# Prdx5 – Peroxiredoxin-5, mitochondrial in Mus musculus (entries 1 to 218 of 655)

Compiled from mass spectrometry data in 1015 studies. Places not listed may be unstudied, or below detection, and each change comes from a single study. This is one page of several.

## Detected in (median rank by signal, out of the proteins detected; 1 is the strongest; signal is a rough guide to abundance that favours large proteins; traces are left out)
* peritoneal macrophages: rank 12 of 6800 (1 study)
* midbrain: rank 20 of 5100 (1 study)
* spinal cord macrophages: rank 34 of 8400 (1 study)
* forearm bone: rank 30 of 6400 (1 study)
* circle of Willis: rank 24 of 4000 (1 study)
* pelvis: rank 31 of 6100 (1 study)
* kidney cortex: rank 17 of 1800 (1 study)
* astrocytes: rank 36 of 6800 (2 studies, 34 to 37)
* monocytic MDSCs: rank 20 of 1900 (1 study)
* Hoxb8-derived neutrophils: rank 30 of 3900 (1 study)
* kidney: rank 33 of 4600 (29 studies, middle half 15 to 42)
* kidney tubules: rank 44 of 6100 (2 studies, 34 to 53)
* cultured microglia: rank 50 of 7000 (1 study)
* gonadal adipose tissue: rank 48 of 6400 (1 study)
* glomerulus: rank 41 of 4200 (5 studies, 23 to 200)
* calvaria: rank 45 of 4600 (1 study)
* cultured hippocampal neurons: rank 49 of 4400 (1 study)
* alveolar macrophages: rank 48 of 4000 (1 study)
* kidney abscess (Mus musculus with Staphylococcus aureus): rank 35 of 2100 (1 study)
* bone marrow neutrophils: rank 50 of 3700 (4 studies, 18 to 120)
* microglia: rank 62 of 5600 (10 studies, middle half 54 to 110)
* AML12 cells: rank 56 of 4100 (3 studies, 56 to 140)
* lung neutrophils: rank 60 of 4000 (2 studies, 48 to 73)
* Hoxb8-derived macrophages: rank 70 of 5100 (2 studies, 23 to 120)
* abscess interface (Mus musculus with Staphylococcus aureus): rank 46 of 2200 (1 study)
* pericytes: rank 72 of 5000 (1 study)
* stomach: rank 90 of 7700 (3 studies, 67 to 200)
* adipose tissue: rank 83 of 6500 (1 study)
* late 1-cell embryo: rank 76 of 5200 (2 studies, 74 to 78)
* hippocampal neurons: rank 91 of 7300 (2 studies, 69 to 110)
* late 2-cell embryo: rank 80 of 5200 (2 studies, 70 to 89)
* sperm: rank 72 of 4200 (3 studies, 72 to 320)
* tear fluid: rank 40 of 1300 (2 studies, 34 to 47)
* spinal cord: rank 64 of 3300 (6 studies, 52 to 220)
* cerebellum: rank 68 of 3600 (11 studies, middle half 56 to 160)
* peripheral nerve: rank 64 of 2900 (1 study)
* hypothalamus: rank 75 of 3900 (9 studies, middle half 56 to 87)
* C2C12 myotubes: rank 74 of 3700 (4 studies, 34 to 160)
* medial prefrontal cortex: rank 62 of 2400 (1 study)
* preosteoclasts: rank 95 of 5600 (1 study)
* bone marrow: rank 66 of 2600 (5 studies, 42 to 77)
* primary hepatocytes: rank 92 of 4900 (2 studies, 68 to 120)
* lung fibroblasts: rank 120 of 7100 (1 study)
* AML cells: rank 100 of 5600 (1 study)
* Purkinje cells: rank 72 of 2600 (1 study)
* femur: rank 86 of 3700 (2 studies, 41 to 130)
* dentate gyrus granule cell layer: rank 86 of 3700 (1 study)
* bone marrow monocytes: rank 91 of 4100 (1 study)
* liver-recruited macrophages: rank 100 of 4600 (1 study)
* hippocampal CA pyramidal cell layer: rank 94 of 3800 (1 study)
* striatum: rank 110 of 4700 (11 studies, middle half 100 to 160)
* bone marrow-derived dendritic cells (Mus musculus with Murine coronavirus): rank 79 of 2600 (1 study)
* renal proximal tubule cells: rank 71 of 2000 (1 study)
* subcutaneous white adipose tissue: rank 120 of 6100 (3 studies, 72 to 140)
* glomeruli: rank 160 of 9700 (1 study)
* small intestine: rank 120 of 5200 (3 studies, 53 to 200)
* morula: rank 81 of 2400 (4 studies, 64 to 200)
* epididymal white adipose tissue: rank 120 of 4800 (5 studies, 62 to 820)
* KPK cells: rank 100 of 3700 (1 study)
* peritoneal exudate cells: rank 120 of 4700 (1 study)
* corpus callosum: rank 120 of 5100 (2 studies, 64 to 180)
* splenic red pulp macrophages: rank 140 of 6400 (1 study)
* hippocampus: rank 110 of 4100 (49 studies, middle half 77 to 180)
* macrophages: rank 130 of 5500 (2 studies, 110 to 140)
* large intestine: rank 150 of 7300 (1 study)
* brain: rank 110 of 4300 (45 studies, middle half 66 to 200)
* kidney (Mus musculus with Mouse kidney parvovirus): rank 80 of 2100 (1 study)
* MII oocytes: rank 110 of 3800 (4 studies, 79 to 170)
* ventral tegmental area: rank 100 of 3200 (1 study)
* frontal cortex: rank 120 of 4200 (3 studies, 71 to 180)
* left ventricle: rank 120 of 4600 (7 studies, 26 to 210)
* heart infarct border zone: rank 97 of 2900 (1 study)
* metaphase II oocytes: rank 73 of 1600 (1 study)
* right ventricle: rank 130 of 4800 (4 studies, 73 to 200)
* cochlea: rank 67 of 1300 (1 study)
* pancreatic ductal adenocarcinoma xenograft (Homo sapiens with Mus musculus): rank 99 of 2800 (1 study)
* blood myeloid cells: rank 150 of 6000 (1 study)
* cerebral cortex: rank 130 of 4400 (16 studies, middle half 89 to 260)
* bone marrow myeloid cells: rank 33 of 300 (1 study)
* brown adipose tissue: rank 120 of 3800 (12 studies, middle half 86 to 180)
* forebrain: rank 130 of 4700 (2 studies, 74 to 190)
* mini-oocytes: rank 150 of 6000 (1 study)
* 1-cell embryo: rank 88 of 2000 (2 studies, 72 to 100)
* gonadal white adipocytes: rank 170 of 7600 (1 study)
* motor cortex: rank 90 of 2100 (1 study)
* cardiac endothelial cells: rank 92 of 2100 (1 study)
* visceral adipose tissue: rank 160 of 6300 (2 studies, 150 to 180)
* saliva: rank 110 of 2700 (1 study)
* mixed forebrain culture: rank 120 of 3300 (1 study)
* pancreatic beta cells: rank 110 of 2700 (2 studies, 47 to 180)
* bone marrow-derived dendritic cells: rank 120 of 2900 (2 studies, 110 to 120)
* 2-cell embryo: rank 94 of 1800 (2 studies, 68 to 120)
* full-grown oocytes: rank 120 of 3200 (2 studies, 100 to 140)
* pulmonary artery smooth muscle cells: rank 100 of 2200 (1 study)
* GT1-7 cells: rank 140 of 3700 (1 study)
* heart: rank 130 of 3300 (40 studies, middle half 82 to 190)
* liver: rank 150 of 4400 (98 studies, middle half 100 to 260)
* 8-cell embryo: rank 98 of 1900 (4 studies, 70 to 140)
* reprogrammed hepatocytes: rank 140 of 3800 (1 study)
* intestine: rank 180 of 6000 (4 studies, 100 to 1200)
* 4-cell embryo: rank 96 of 1700 (4 studies, 77 to 140)
* germinal vesicle oocytes: rank 140 of 3800 (2 studies, 77 to 210)
* bone marrow inflammatory monocytes: rank 190 of 6700 (1 study)
* cornea (Mus musculus with Homo sapiens): rank 69 of 830 (1 study)
* ventral mesencephalon: rank 92 of 1500 (1 study)
* hepatocytes: rank 150 of 3900 (5 studies, 90 to 180)
* left atrium: rank 180 of 5300 (2 studies, 160 to 200)
* cortex: rank 120 of 2500 (5 studies, 38 to 230)
* MutuDC cells: rank 200 of 6400 (1 study)
* right atrium: rank 180 of 5500 (2 studies, 150 to 220)
* hippocampal slice culture: rank 100 of 1800 (1 study)
* olfactory bulb: rank 150 of 3600 (3 studies, 120 to 200)
* lung: rank 180 of 5000 (21 studies, middle half 110 to 390)
* EpH4 cells: rank 110 of 1800 (1 study)
* submandibular gland: rank 160 of 3900 (1 study)
* nucleus accumbens: rank 100 of 1700 (4 studies, 34 to 120)
* blastocyst: rank 170 of 4200 (5 studies, 110 to 400)
* calvarial osteoblasts: rank 180 of 4800 (1 study)
* neural retina: rank 210 of 6200 (2 studies, 200 to 220)
* cortico-hippocampal neurons: rank 160 of 3800 (1 study)
* small cell lung cancer cells: rank 200 of 5700 (1 study)
* ear dermis: rank 120 of 2000 (1 study)
* subcutaneous adipose tissue: rank 210 of 6200 (2 studies, 180 to 250)
* bEnd.3 cells: rank 200 of 5300 (2 studies, 110 to 290)
* heart left ventricle: rank 140 of 2500 (8 studies, middle half 92 to 230)
* C2C12 cells: rank 240 of 7200 (1 study)
* medial forebrain bundle: rank 110 of 1500 (1 study)
* cortical cultures (Mus musculus with Human alphaherpesvirus 1): rank 180 of 4100 (1 study)
* brain endothelial cells: rank 160 of 3100 (7 studies, 65 to 2000)
* spleen: rank 230 of 6300 (12 studies, middle half 120 to 290)
* jejunum: rank 200 of 4500 (4 studies, 100 to 1300)
* soleus muscle: rank 180 of 3500 (8 studies, middle half 140 to 250)
* cardiomyocytes: rank 120 of 1600 (4 studies, 80 to 180)
* forepaw: rank 180 of 3500 (1 study)
* intestinal epithelial cells: rank 260 of 7300 (1 study)
* rectus femoris muscle: rank 160 of 2700 (1 study)
* lens fiber cells: rank 150 of 2300 (1 study)
* hepatoma cells: rank 290 of 8600 (1 study)
* colonic mucus: rank 120 of 1500 (1 study)
* prefrontal cortex: rank 240 of 5600 (4 studies, 71 to 650)
* cornea: rank 100 of 1000 (2 studies, 64 to 140)
* brainstem: rank 190 of 3300 (1 study)
* BV-2 cells: rank 250 of 6000 (5 studies, 180 to 1000)
* caudate putamen: rank 120 of 1500 (1 study)
* dentate gyrus: rank 200 of 3800 (2 studies, 170 to 240)
* gonadal white adipose tissue: rank 110 of 1000 (1 study)
* blood basophils: rank 210 of 3700 (1 study)
* cortical GFP-negative cells: rank 210 of 3900 (2 studies, 200 to 230)
* skin: rank 180 of 2600 (4 studies, 130 to 220)
* pancreatic islets: rank 260 of 5500 (7 studies, 68 to 640)
* bone marrow-derived macrophages (Mus musculus with Mycobacterium avium): rank 160 of 2100 (1 study)
* muscle-tendon junction: rank 210 of 3400 (1 study)
* KP-1 cells: rank 210 of 3600 (1 study)
* paw skin: rank 300 of 6900 (2 studies, 280 to 310)
* immortalized bone marrow-derived macrophages: rank 240 of 4400 (5 studies, 28 to 660)
* thymus: rank 320 of 7800 (3 studies, 180 to 430)
* prostate: rank 200 of 3100 (2 studies, 160 to 240)
* muscle stem cells: rank 280 of 5900 (2 studies, 200 to 360)
* small intestine epithelium: rank 240 of 4200 (2 studies, 120 to 360)
* Renca cells: rank 110 of 920 (1 study)
* thalamus: rank 260 of 5200 (2 studies, 98 to 420)
* leukemia stem cells: rank 280 of 6100 (2 studies, 35 to 530)
* spermatocytes: rank 310 of 7000 (1 study)
* mammary xenograft tumor (Homo sapiens with Mus musculus): rank 330 of 8100 (1 study)
* skeletal muscle: rank 200 of 3000 (18 studies, middle half 180 to 290)
* bone marrow-derived macrophages: rank 220 of 3600 (13 studies, middle half 96 to 270)
* lung adenocarcinoma cells: rank 280 of 5500 (1 study)
* sublingual gland: rank 230 of 3900 (1 study)
* middle cerebral artery: rank 120 of 1100 (1 study)
* blood progenitor cells: rank 350 of 8300 (1 study)
* suprachiasmatic nucleus: rank 150 of 1500 (1 study)
* C2C12 myoblasts: rank 160 of 1700 (1 study)
* colon epithelial cells: rank 270 of 4700 (5 studies, 170 to 850)
* seminal vesicle: rank 94 of 560 (1 study)
* γδT17 cells: rank 310 of 6100 (1 study)
* dorsal root ganglion: rank 360 of 7900 (3 studies, 280 to 360)
* gastric epithelial cells: rank 270 of 4400 (1 study)
* aortic root: rank 200 of 2400 (1 study)
* back skin: rank 250 of 3600 (1 study)
* quadriceps muscle: rank 230 of 3100 (3 studies, 52 to 280)
* testis: rank 290 of 4800 (10 studies, middle half 150 to 410)
* tibialis anterior muscle: rank 180 of 1900 (4 studies, 120 to 270)
* oocytes: rank 190 of 2000 (8 studies, middle half 130 to 360)
* orthotopic ovarian tumor: rank 130 of 930 (1 study)
* pancreatic cancer cells: rank 360 of 7100 (1 study)
* natural killer cells: rank 290 of 4600 (2 studies, 210 to 370)
* back skin dermis: rank 190 of 1900 (1 study)
* bronchoalveolar lavage fluid: rank 140 of 1100 (3 studies, 120 to 320)
* activated T cells: rank 210 of 2300 (1 study)
* CD4+ T cells: rank 340 of 6100 (9 studies, middle half 310 to 780)
* aorta: rank 230 of 2800 (6 studies, 160 to 330)
* colon epithelium (Mus musculus with Citrobacter rodentium): rank 350 of 6300 (1 study)
* sciatic nerve: rank 330 of 5500 (6 studies, 110 to 440)
* retina: rank 250 of 3000 (16 studies, middle half 170 to 440)
* cytotoxic T cells: rank 370 of 6600 (5 studies, 260 to 750)
* cortical astrocytes: rank 290 of 3900 (2 studies, 120 to 460)
* gastrocnemius muscle: rank 220 of 2300 (8 studies, middle half 170 to 230)
* synovial fluid: rank 210 of 2000 (1 study)
* spermatogonia: rank 360 of 5900 (2 studies, 280 to 450)
* extensor digitorum longus muscle: rank 280 of 3400 (2 studies, 250 to 310)
* small mesenteric artery: rank 160 of 1100 (1 study)
* TtT/GF cells: rank 210 of 2000 (1 study)
* marginal zone B cells: rank 340 of 4900 (1 study)
* peritoneal mast cells: rank 330 of 4700 (1 study)
* tendon: rank 260 of 3000 (2 studies, 240 to 290)
* splenic marginal zone B cells: rank 340 of 4900 (1 study)
* cortical neurons: rank 340 of 4900 (9 studies, middle half 150 to 530)
* spinal cord stem cell cultures: rank 350 of 4900 (1 study)
* cecum: rank 330 of 4200 (1 study)
* skin fibroblasts: rank 370 of 5400 (1 study)
* round spermatids: rank 400 of 6100 (2 studies, 380 to 410)
* ovary: rank 420 of 6900 (2 studies, 240 to 610)
* proximal colon: rank 400 of 5900 (1 study)
* activated splenocytes: rank 370 of 5000 (1 study)
* embryonic fibroblasts: rank 360 of 4800 (26 studies, middle half 260 to 530)
* myeloid-derived suppressor cells: rank 96 of 340 (1 study)
* colon: rank 300 of 3400 (11 studies, middle half 200 to 350)
* mIMCD-3 cells: rank 370 of 5100 (2 studies, 200 to 540)